# Bos taurus ERLEC1 (Endoplasmic reticulum lectin 1)

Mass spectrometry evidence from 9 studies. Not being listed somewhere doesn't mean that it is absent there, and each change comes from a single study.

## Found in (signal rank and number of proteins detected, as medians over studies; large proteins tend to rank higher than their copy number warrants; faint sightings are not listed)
  embryo: rank 590 of 1700 (1 study)
  4-6 cell embryo: rank 750 of 1600 (1 study)
  8-12 cell embryo: rank 840 of 1600 (1 study)
  cumulus cells: rank 1000 of 2100 (1 study)
  testis: rank 1600 of 4400 (1 study)
  granulosa cells: rank 2200 of 4100 (1 study)
  anterior pituitary: rank 2200 of 3800 (1 study)
  arcuate nucleus: rank 2600 of 4300 (1 study)
  kidney: rank 3100 of 5200 (1 study)
  myoblasts: rank 3200 of 4800 (1 study)